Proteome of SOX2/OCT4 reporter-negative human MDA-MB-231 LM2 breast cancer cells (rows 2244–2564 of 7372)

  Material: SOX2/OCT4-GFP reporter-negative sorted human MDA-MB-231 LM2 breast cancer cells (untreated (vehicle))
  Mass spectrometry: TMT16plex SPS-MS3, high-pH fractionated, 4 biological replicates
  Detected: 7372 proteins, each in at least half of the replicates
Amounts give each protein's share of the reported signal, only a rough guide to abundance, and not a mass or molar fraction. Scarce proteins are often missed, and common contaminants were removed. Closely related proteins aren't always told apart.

2244. TOMM40 Mitochondrial import receptor subunit TOM40 homolog  0.014%
2245. PPP2CA Serine/threonine-protein phosphatase 2A catalytic subunit alpha isoform  0.013%
2246. ITGA5 Integrin, alpha 5 (Fibronectin receptor, alpha polypeptide), isoform CRA_b  0.013%
2247. NUCKS1 Nuclear ubiquitous casein and cyclin-dependent kinase substrate 1  0.013%
2248. PRAG1 Inactive tyrosine-protein kinase PRAG1  0.013%
2249. ATL2 Atlastin-2  0.013%
2250. SEPHS1 Selenide, water dikinase 1  0.013%
2251. WASHC5 WASH complex subunit 5  0.013%
2252. MAPK9 Mitogen-activated protein kinase 9  0.013%
2253. SUMO2 Small ubiquitin-related modifier 2  0.013%
2254. SQRDL HCG2001986, isoform CRA_a  0.013%
2255. TXNL1 Thioredoxin-like protein 1  0.013%
2256. KPNA3 Importin subunit alpha-4  0.013%
2257. PPIF Peptidyl-prolyl cis-trans isomerase F, mitochondrial  0.013%
2258. THUMPD3 tRNA (guanine(6)-N(2))-methyltransferase THUMP3  0.013%
2259. SFXN1 Sideroflexin-1  0.013%
2260. DOP1B Protein DOP1B  0.013%
2261. DNAJB4 DnaJ homolog subfamily B member 4  0.013%
2262. GPATCH1 cDNA FLJ77796, highly similar to Homo sapiens evolutionarily conserved G-patch domain containing protein mRNA  0.013%
2263. TUBG1 Tubulin gamma-1 chain  0.013%
2264. XRCC1 X-ray repair complementing defective repair in Chinese hamster cells 1, isoform CRA_b  0.013%
2265. PPIE Peptidyl-prolyl cis-trans isomerase E  0.013%
2266. EZH2 Histone-lysine N-methyltransferase EZH2  0.013%
2267. RALGAPA1 Ral GTPase-activating protein subunit alpha-1  0.013%
2268. PMM2 Phosphomannomutase 2  0.013%
2269. ACAD9 Complex I assembly factor ACAD9, mitochondrial  0.013%
2270. RPRD1B Regulation of nuclear pre-mRNA domain-containing protein 1B  0.013%
2271. EIF3K Eukaryotic translation initiation factor 3 subunit K  0.013%
2272. ETFA Electron-transfer-flavoprotein alpha polypeptide isoform 1  0.013%
2273. APOA1BP NAD(P)H-hydrate epimerase  0.013%
2274. ITPR1 Inositol 1,4,5-trisphosphate receptor type 1  0.013%
2275. VPS39 Vam6/Vps39-like protein  0.013%
2276. CSNK2B Casein kinase II subunit beta  0.013%
2277. LTV1 Protein LTV1 homolog  0.013%
2278. POLR1F DNA-directed RNA polymerase I subunit RPA43  0.013%
2279. KIAA1609 KIAA1609 protein, isoform CRA_a  0.013%
2280. OSMR Oncostatin-M-specific receptor subunit beta  0.013%
2281. RTFDC1 Replication termination factor 2  0.013%
2282. PELP1 Proline-, glutamic acid- and leucine-rich protein 1  0.013%
2283. EPHX1 Epoxide hydrolase  0.013%
2284. CD55 Complement decay-accelerating factor  0.013%
2285. ARMC8 Armadillo repeat-containing protein 8  0.013%
2286. RELCH RAB11-binding protein RELCH  0.013%
2287. STRIP1  0.013%
2288. NCOA5 Nuclear receptor coactivator 5  0.013%
2289. BOP1 Ribosome biogenesis protein BOP1  0.013%
2290. CIC Protein capicua homolog  0.013%
2291. KIRREL1 Kin of IRRE-like protein 1  0.013%
2292. DRAP1 Dr1-associated corepressor  0.013%
2293. MRPS9 Small ribosomal subunit protein uS9m  0.013%
2294. SLU7 Pre-mRNA-splicing factor SLU7  0.013%
2295. CRKL Crk-like protein  0.013%
2296. SCARB2 Lysosome membrane protein 2  0.013%
2297. FAF1 FAS-associated factor 1  0.013%
2298. CPNE8 Copine-8  0.013%
2299. CORO2B Coronin-2B  0.013%
2300. PCID2 PCI domain-containing protein 2  0.013%
2301. PDE12 2',5'-phosphodiesterase 12  0.013%
2302. LARP4 La-related protein 4  0.013%
2303. TAF7 Transcription initiation factor TFIID subunit 7  0.013%
2304. RBM4 RNA-binding protein 4  0.013%
2305. TOR1A Torsin family 1, member A (Torsin A), isoform CRA_a  0.013%
2306. PATL1 Protein PAT1 homolog 1  0.013%
2307. IDI1 Isopentenyl-diphosphate Delta-isomerase 1  0.013%
2308. HAUS6 HAUS augmin-like complex subunit 6  0.013%
2309. TANC2 Protein TANC2  0.013%
2310. POLDIP2 Polymerase delta-interacting protein 2  0.013%
2311. PPM1A Protein phosphatase 1A (Formerly 2C), magnesium-dependent, alpha isoform, isoform CRA_a  0.013%
2312. CC2D1A Coiled-coil and C2 domain-containing protein 1A  0.013%
2313. TRIM21 E3 ubiquitin-protein ligase TRIM21  0.013%
2314. SLC25A3 Phosphate carrier protein, mitochondrial  0.013%
2315. STAT5B Signal transducer and activator of transcription  0.013%
2316. SRCAP Helicase SRCAP  0.013%
2317. MECP2 Methyl-CpG-binding protein 2  0.013%
2318. TSN Translin  0.013%
2319. MLEC Malectin  0.013%
2320. CLPX ClpX caseinolytic peptidase X homolog (E. coli), isoform CRA_a  0.013%
2321. MANF Mesencephalic astrocyte-derived neurotrophic factor  0.013%
2322. YTHDF2 YTH domain-containing family protein 2  0.013%
2323. KRT19 Keratin, type I cytoskeletal 19  0.013%
2324. ERLIN1 Erlin-1  0.013%
2325. INPP1 INPP1 protein  0.013%
2326. SNX18 Sorting nexin-18  0.013%
2327. Q9NXW1 BJ-HCC-24 tumor antigen  0.013%
2328. GOT2 Aspartate aminotransferase  0.013%
2329. GAK Cyclin-G-associated kinase  0.013%
2330. SFN 14-3-3 protein sigma  0.013%
2331. CYP51A1 Lanosterol 14-alpha demethylase  0.013%
2332. PCYT1A Choline-phosphate cytidylyltransferase A  0.013%
2333. ARK2N Protein ARK2N  0.013%
2334. LRCH1 cDNA FLJ76690, highly similar to Homo sapiens neuronal protein isoform a mRNA  0.013%
2335. GFM1 Elongation factor G, mitochondrial  0.013%
2336. PAK1IP1 p21-activated protein kinase-interacting protein 1  0.013%
2337. GTF3C1 Uncharacterized protein DKFZp686A111  0.013%
2338. EIF2D Eukaryotic translation initiation factor 2D  0.013%
2339. H1-2 Histone H1.2  0.013%
2340. AMPH Amphiphysin  0.013%
2341. SETX Probable helicase senataxin  0.013%
2342. SP100 Nuclear autoantigen Sp-100  0.013%
2343. CCND1 CCND1 protein  0.013%
2344. MPP1 55 kDa erythrocyte membrane protein  0.013%
2345. AP3S1 AP-3 complex subunit sigma-1  0.013%
2346. PGM2L1 Glucose 1,6-bisphosphate synthase  0.013%
2347. RAB1A H.sapiens ras-related Hrab1A protein  0.013%
2348. NUB1 NEDD8 ultimate buster 1  0.013%
2349. ATAD3A ATPase family AAA domain-containing protein 3A  0.013%
2350. APOBEC3B DNA dC->dU-editing enzyme APOBEC-3B  0.013%
2351. PDXK Pyridoxal kinase  0.013%
2352. KIF21A Kinesin-like protein KIF21A  0.013%
2353. DBR1 Lariat debranching enzyme  0.013%
2354. PPP3CA Serine/threonine-protein phosphatase  0.013%
2355. MOV10 Mov10, Moloney leukemia virus 10, homolog (Mouse), isoform CRA_a  0.013%
2356. PRPSAP1 Phosphoribosyl pyrophosphate synthetase-associated protein 1, isoform CRA_a  0.013%
2357. MED24 Mediator of RNA polymerase II transcription subunit 24  0.013%
2358. CEP350 Centrosome-associated protein 350  0.013%
2359. NMT1 Glycylpeptide N-tetradecanoyltransferase  0.013%
2360. RSU1 Ras suppressor protein 1  0.013%
2361. ABLIM1 Actin-binding LIM protein 1  0.013%
2362. GPD1L Glycerol-3-phosphate dehydrogenase 1-like protein  0.013%
2363. SNTB2 Beta-2-syntrophin  0.013%
2364. ATG3 Ubiquitin-like-conjugating enzyme ATG3  0.013%
2365. PROSER2 Proline and serine-rich protein 2  0.013%
2366. SIPA1 Signal-induced proliferation-associated protein 1  0.013%
2367. GSTCD Glutathione S-transferase C-terminal domain-containing protein  0.013%
2368. TOX4 TOX high mobility group box family member 4  0.013%
2369. RBPJ Recombining binding protein suppressor of hairless  0.013%
2370. FOSL1 FOS-like antigen 1 isoform 1  0.013%
2371. NACC1 BTB (POZ) domain containing 14B, isoform CRA_a  0.013%
2372. SLFN5 Schlafen family member 5  0.013%
2373. ELAVL1 ELAV-like protein 1  0.013%
2374. WDR46 Chromosome 6 open reading frame 11  0.013%
2375. ARF4 ADP-ribosylation factor 4  0.013%
2376. PSPH Phosphoserine phosphatase  0.013%
2377. TONSL Tonsoku-like protein  0.013%
2378. PIN4 Peptidyl-prolyl cis-trans isomerase NIMA-interacting 4  0.013%
2379. MYEF2 Myelin expression factor 2, isoform CRA_b  0.013%
2380. SNX3 Sorting nexin-3  0.013%
2381. ACBD3 Acyl-Coenzyme A binding domain containing 3, isoform CRA_a  0.013%
2382. MTA3 Metastasis-associated protein MTA3  0.013%
2383. EMC1 ER membrane protein complex subunit 1  0.013%
2384. PHLDA1 Pleckstrin homology-like domain family A member 1  0.013%
2385. YTHDF1 YTH domain-containing family protein 1  0.013%
2386. DDAH2 Putative hydrolase DDAH2  0.013%
2387. TRIOBP TRIO and F-actin-binding protein  0.013%
2388. SEMA4B Semaphorin-4B  0.013%
2389. SEC62 Translocation protein SEC62  0.013%
2390. MAP2K1 Dual specificity mitogen-activated protein kinase kinase 1  0.013%
2391. SMARCA2 SWI/SNF-related matrix-associated actin-dependent regulator of chromatin subfamily A member 2  0.013%
2392. AK2 Adenylate kinase 2, mitochondrial  0.013%
2393. MAGOH Protein mago nashi homolog  0.013%
2394. BAIAP2L1 BAR/IMD domain-containing adapter protein 2-like 1  0.013%
2395. CREBBP CREB-binding protein  0.013%
2396. GMIP cDNA FLJ56574, highly similar to GEM-interacting protein  0.013%
2397. PAXBP1 PAX3- and PAX7-binding protein 1  0.013%
2398. PSMB1 Proteasome subunit beta type-1  0.013%
2399. COG2 Component of oligomeric golgi complex 2, isoform CRA_a  0.013%
2400. C11orf68 UPF0696 protein C11orf68  0.013%
2401. Q7Z4W8 Heparin-binding protein HBp15  0.012%
2402. PARP14 Protein mono-ADP-ribosyltransferase PARP14  0.012%
2403. KATNB1 Katanin p80 WD40 repeat-containing subunit B1  0.012%
2404. ESS2 Splicing factor ESS-2 homolog  0.012%
2405. TBC1D23 TBC1 domain family member 23  0.012%
2406. ZWILCH Protein zwilch homolog  0.012%
2407. ZC3H15 Zinc finger CCCH domain-containing protein 15  0.012%
2408. CCDC91 Uncharacterized protein  0.012%
2409. RXRB Retinoid X nuclear receptor beta  0.012%
2410. UBQLN2 cDNA FLJ56541, highly similar to Ubiquilin-2  0.012%
2411. TBC1D13 TBC1 domain family member 13  0.012%
2412. RPA2 Replication protein A 32 kDa subunit  0.012%
2413. AGFG1 ArfGAP with FG repeats 1 isoform 2  0.012%
2414. NOC4L Nucleolar complex protein 4 homolog  0.012%
2415. HEATR6 HEAT repeat-containing protein 6  0.012%
2416. HZGJ Dynein axonemal assembly factor 10  0.012%
2417. PBXIP1 Pre-B-cell leukemia transcription factor-interacting protein 1  0.012%
2418. HNRNPM Heterogeneous nuclear ribonucleoprotein M  0.012%
2419. FAU Ubiquitin-like FUBI-ribosomal protein eS30 fusion protein  0.012%
2420. ZFC3H1 Zinc finger C3H1 domain-containing protein  0.012%
2421. BROX BRO1 domain-containing protein BROX  0.012%
2422. CRTAP cDNA FLJ34453 fis, clone HLUNG2002429, highly similar to Homo sapiens cartilage-associated protein  0.012%
2423. NDUFS1 Mitochondrial NADH-ubiquinone oxidoreductase 75 kDa subunit  0.012%
2424. CASP7 Caspase-7  0.012%
2425. HAUS4 HAUS augmin-like complex subunit 4  0.012%
2426. CMBL Carboxymethylenebutenolidase homolog  0.012%
2427. SEH1L Nucleoporin SEH1  0.012%
2428. RPP30 Ribonuclease P protein subunit p30  0.012%
2429. LIMS1 LIM and senescent cell antigen-like-containing domain protein 1  0.012%
2430. CASC3 Cancer susceptibility candidate 3, isoform CRA_a  0.012%
2431. DOCK10 Dedicator of cytokinesis protein 10  0.012%
2432. FAM82A2 Family with sequence similarity 82, member C, isoform CRA_a  0.012%
2433. DCBLD2 cDNA FLJ61618, highly similar to Discoidin, CUB and LCCL domain-containing protein 2  0.012%
2434. PIP4K2C Phosphatidylinositol 5-phosphate 4-kinase type-2 gamma  0.012%
2435. LYPLA2 Lysophospholipase II, isoform CRA_f  0.012%
2436. ABI1 Abl interactor 1  0.012%
2437. EEF1E1 Eukaryotic translation elongation factor 1 epsilon-1  0.012%
2438. PLEKHA6 Pleckstrin homology domain-containing family A member 6  0.012%
2439. HPCAL1 HPCAL1 protein  0.012%
2440. IKBKB Inhibitor of nuclear factor kappa-B kinase subunit beta  0.012%
2441. RRAS2 Ras-related protein R-Ras2  0.012%
2442. SEPTIN10 Septin-10  0.012%
2443. MTX1 Metaxin-1  0.012%
2444. MED17 Epididymis secretory sperm binding protein  0.012%
2445. PTPA Serine/threonine-protein phosphatase 2A activator  0.012%
2446. RAB8A Ras-related protein Rab-8A  0.012%
2447. GBA Glucosylceramidase  0.012%
2448. ZGPAT Zinc finger CCCH-type with G patch domain-containing protein  0.012%
2449. TRIM36 E3 ubiquitin-protein ligase TRIM36  0.012%
2450. TOP3B DNA topoisomerase  0.012%
2451. ARMCX2 cDNA FLJ76303, highly similar to Homo sapiens armadillo repeat containing, X-linked 2 (ARMCX2), mRNA  0.012%
2452. SF3B4 Splicing factor 3B subunit 4  0.012%
2453. GTPBP10 GTP-binding protein 10  0.012%
2454. MED15 Mediator of RNA polymerase II transcription subunit 15  0.012%
2455. PFDN5 Prefoldin subunit 5  0.012%
2456. ATP2B4 Plasma membrane calcium-transporting ATPase 4  0.012%
2457. DYNLL1 Dynein light chain  0.012%
2458. NEK7 NIMA (Never in mitosis gene a)-related kinase 7, isoform CRA_a  0.012%
2459. IK Protein Red  0.012%
2460. HAUS1 HAUS augmin-like complex subunit 1  0.012%
2461. WDR82 WD repeat-containing protein 82  0.012%
2462. RRS1 Ribosome biogenesis regulatory protein homolog  0.012%
2463. BCL10 B-cell lymphoma/leukemia 10  0.012%
2464. BASP1 Brain acid soluble protein 1  0.012%
2465. SLIT2 Slit homolog 2 protein  0.012%
2466. RPS11 Small ribosomal subunit protein uS17  0.012%
2467. PLD3 Phospholipase D family, member 3, isoform CRA_b  0.012%
2468. GNS N-acetylglucosamine-6-sulfatase  0.012%
2469. TFG Protein TFG  0.012%
2470. BCAT1 Branched-chain-amino-acid aminotransferase, cytosolic  0.012%
2471. EXOC6B Exocyst complex component 6B  0.012%
2472. PPIL4 Peptidyl-prolyl cis-trans isomerase-like 4  0.012%
2473. TAF15 TATA-binding protein-associated factor 2N  0.012%
2474. MEPCE 7SK snRNA methylphosphate capping enzyme  0.012%
2475. SIPA1L1 Signal-induced proliferation-associated 1-like protein 1  0.012%
2476. CDC42 Cell division control protein 42 homolog  0.012%
2477. NLE1 Notchless protein homolog 1  0.012%
2478. MRPL44 Large ribosomal subunit protein mL44  0.012%
2479. NUCB1 cDNA FLJ77770, highly similar to Homo sapiens nucleobindin 1 (NUCB1), mRNA  0.012%
2480. C16orf62 VPS35 endosomal protein sorting factor-like  0.012%
2481. CTH Cystathionine gamma-lyase  0.012%
2482. GIT2 ARF GTPase-activating protein GIT2  0.012%
2483. PRKACA Protein kinase, cAMP-dependent, catalytic, alpha, isoform CRA_c  0.012%
2484. ACTR8 Actin-related protein 8  0.012%
2485. GTF2H3 General transcription factor IIH subunit 3  0.012%
2486. COIL Coilin  0.012%
2487. RAB34 Ras-related protein Rab-34  0.012%
2488. C1QBP Complement component 1 Q subcomponent-binding protein, mitochondrial  0.012%
2489. CPSF7 Cleavage and polyadenylation specificity factor subunit 7  0.012%
2490. PPP2R1B Serine/threonine-protein phosphatase 2A 65 kDa regulatory subunit A beta isoform  0.012%
2491. AAK1 AP2-associated protein kinase 1  0.012%
2492. GNPDA1 Glucosamine-6-phosphate deaminase 1  0.012%
2493. TBC1D10A TBC1 domain family, member 10A  0.012%
2494. DNPEP Uncharacterized protein DNPEP  0.012%
2495. MRPS22 Small ribosomal subunit protein mS22  0.012%
2496. DVL2 Segment polarity protein dishevelled homolog DVL-2  0.012%
2497. MSH3 cDNA FLJ75589, highly similar to Homo sapiens mutS homolog 3 (E. coli) (MSH3), mRNA  0.012%
2498. GNA13 Guanine nucleotide binding protein (G protein), alpha 13, isoform CRA_a  0.012%
2499. INPP5F Phosphatidylinositide phosphatase SAC2  0.012%
2500. MAP4K4 Mitogen-activated protein kinase kinase kinase kinase 4, isoform CRA_a  0.012%
2501. WIZ Protein Wiz  0.012%
2502. UBE2M NEDD8-conjugating enzyme Ubc12  0.012%
2503. ZNG1A Zinc-regulated GTPase metalloprotein activator 1A  0.012%
2504. RAVER1 Ribonucleoprotein PTB-binding 1  0.012%
2505. ZC3HC1 Zinc finger C3HC-type protein 1  0.012%
2506. PI4KB Phosphatidylinositol 4-kinase beta  0.012%
2507. AASDHPPT L-aminoadipate-semialdehyde dehydrogenase-phosphopantetheinyl transferase  0.012%
2508. CDC23 Cell division cycle protein 23 homolog  0.012%
2509. CHD3 Chromodomain-helicase-DNA-binding protein 3  0.012%
2510. DCTN3 Dynactin subunit 3  0.012%
2511. ATP6V0A1 V-type proton ATPase 116 kDa subunit a 1  0.012%
2512. GOLPH3 Golgi phosphoprotein 3  0.012%
2513. LIMCH1 LIM and calponin homology domains-containing protein 1  0.012%
2514. MPI Mannose-6-phosphate isomerase  0.012%
2515. ELP2 Elongator complex protein 2  0.012%
2516. ESPL1 Separin  0.012%
2517. CTDSPL2 CTD (Carboxy-terminal domain, RNA polymerase II, polypeptide A) small phosphatase like 2, isoform CRA_a  0.012%
2518. PSMD9 26S proteasome non-ATPase regulatory subunit 9  0.012%
2519. TAB1 TGF-beta-activated kinase 1 and MAP3K7-binding protein 1  0.012%
2520. UEVLD Ubiquitin-conjugating enzyme E2 variant 3  0.012%
2521. IRF2BP2 Interferon regulatory factor 2-binding protein 2  0.012%
2522. RP2 Protein XRP2  0.012%
2523. C14orf169 Up-regulated in lung cancer 2  0.012%
2524. NBR1 Next to BRCA1 gene 1 protein  0.012%
2525. GSK3B Glycogen synthase kinase-3 beta  0.012%
2526. PANK4 4'-phosphopantetheine phosphatase  0.012%
2527. GALNT1 Polypeptide N-acetylgalactosaminyltransferase  0.012%
2528. CALCOCO1 Calcium-binding and coiled-coil domain-containing protein 1  0.012%
2529. RPS6KA1 Ribosomal protein S6 kinase alpha-1  0.012%
2530. PDE8A High affinity cAMP-specific and IBMX-insensitive 3',5'-cyclic phosphodiesterase 8A  0.012%
2531. NFATC2IP NFATC2-interacting protein  0.012%
2532. PYCR3 Pyrroline-5-carboxylate reductase 3  0.012%
2533. ATG16L1 Autophagy-related protein 16-1 isoform 2  0.012%
2534. TBCEL Tubulin-specific chaperone cofactor E-like protein  0.012%
2535. H2BC21 Histone H2B type 2-E  0.012%
2536. LRRC20 Leucine-rich repeat-containing protein 20  0.012%
2537. LRRC16A LRRC16A protein  0.012%
2538. ARPC1B Actin-related protein 2/3 complex subunit  0.012%
2539. VPS4A Vacuolar protein sorting 4A (Yeast), isoform CRA_c  0.012%
2540. AK3 GTP:AMP phosphotransferase AK3, mitochondrial  0.012%
2541. ITPA Nucleotide diphosphatase  0.012%
2542. ABHD6 Lipase  0.012%
2543. LAMC2 Laminin subunit gamma-2  0.012%
2544. HMOX2 Heme oxygenase  0.012%
2545. URGCP cDNA, FLJ95100, highly similar to Homo sapiens up-regulated gene 4 (URG4), mRNA  0.012%
2546. PSMA7 Proteasome subunit alpha type  0.012%
2547. IRF2BPL Probable E3 ubiquitin-protein ligase IRF2BPL  0.012%
2548. ERLIN2 Erlin-2  0.012%
2549. UBXN7 UBX domain-containing protein 7  0.012%
2550. TRMT1 tRNA (guanine(26)-N(2))-dimethyltransferase  0.012%
2551. COMMD4 COMM domain-containing protein 4  0.012%
2552. CLPTM1L Lipid scramblase CLPTM1L  0.012%
2553. CNOT2 CCR4-NOT transcription complex subunit 2  0.012%
2554. ANKLE2 Ankyrin repeat and LEM domain-containing protein 2  0.012%
2555. CCDC6 Coiled-coil domain-containing protein 6  0.012%
2556. BBX cDNA FLJ78675, highly similar to Homo sapiens stroma HMG-box containing protein (HBP2) mRNA  0.012%
2557. ATF7IP cDNA FLJ90387 fis, clone NT2RP2005391, highly similar to Homo sapiens activating transcription factor 7 interacting protein (ATF7IP), mRNA  0.012%
2558. OTUD7B OTU domain-containing protein 7B  0.012%
2559. WDR70 WD repeat-containing protein 70  0.012%
2560. RINT1 cDNA FLJ30946 fis, clone FEBRA2007622, highly similar to RAD50-interacting protein 1  0.012%
2561. SCLY Selenocysteine lyase  0.012%
2562. NTPCR Cancer-related nucleoside-triphosphatase  0.012%
2563. TDRD3 Tudor domain-containing protein 3  0.012%
2564. LCOR Ligand-dependent corepressor  0.012%